Bbs7 Bardet-Biedl syndrome 7 protein homolog, Rattus norvegicus

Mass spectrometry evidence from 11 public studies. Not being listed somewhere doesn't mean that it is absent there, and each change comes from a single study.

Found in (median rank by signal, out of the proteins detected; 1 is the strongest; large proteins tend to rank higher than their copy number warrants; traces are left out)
  testis [no. 2400 of 5600 (1 study)]
  spinal cord [no. 3000 of 6900 (2 studies, 1600 to 4400)]
  spermatocytes [no. 2400 of 4300 (1 study)]
  spermatids [no. 2400 of 4200 (1 study)]
  neurointermediate lobe of pituitary [no. 3300 of 7400 (2 studies, 2800 to 3800)]
  heart primordium [no. 3600 of 7200 (1 study)]
  hippocampus [no. 4300 of 8000 (3 studies, 3800 to 6000)]
  INS-1E cells [no. 6500 of 10000 (1 study)]

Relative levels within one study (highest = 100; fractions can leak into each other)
  testis 100, kidney 15

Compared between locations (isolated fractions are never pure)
  testis vs kidney — Rattus norvegicus — 5.7-fold higher (n=4)